== Metabolites detected in fasted skeletal muscle of lean women (human, HILIC negative-mode LC-MS) ==

Skeletal muscle was sampled from lean women in the fasted state, before an oral glucose tolerance test. The pilot study asks how muscle glycolytic and TCA-cycle intermediates and amino acids differ with obesity. It is motivated by metabolic inflexibility, the reduced ability to switch from burning fat to burning glucose when glucose and insulin are high. Polar metabolites were measured by hydrophilic-interaction chromatography with negative-ion mass spectrometry.

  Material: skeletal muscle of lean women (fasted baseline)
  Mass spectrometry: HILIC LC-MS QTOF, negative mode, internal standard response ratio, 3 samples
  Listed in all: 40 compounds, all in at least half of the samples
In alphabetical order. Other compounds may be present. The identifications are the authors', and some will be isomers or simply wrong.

  Arginine
  Asparagine
  Aspartic acid
  Creatine
  Creatinine
  Glutamic acid
  Glutamine
  Glutathione
  Glutathione disulfide
  Glycerol 3-phosphate
  GMP
  Histidine
  IMP
  Inosine
  Isoleucine
  Lysine
  Methionine
  N-Acetylglucosamine 1-phosphate
  Oleic acid
  Palmitic acid
  Pantothenic acid
  PC 34:2
  PE 18:2_20:4
  Phenylalanine
  Phosphocreatine
  Phosphoserine
  PI 38:4
  Proline
  PS 38:4
  PS 40:6
  Stearic acid
  Taurine
  Threonine
  UDP
  UDP-glucose
  UDP-glucuronic acid
  UDP-N-acetylglucosamine
  UTP
  Valine
  Xanthine

This list records which metabolites were detected and is not ordered by amount. It covers the muscle energy buffer (creatine and phosphocreatine) and its breakdown product creatinine, the nucleotide sugars that feed glycogen and glycosylation (UDP-glucose, UDP-N-acetylglucosamine), reduced and oxidized glutathione, and taurine. A few membrane phospholipids and free long-chain fatty acids were also detected.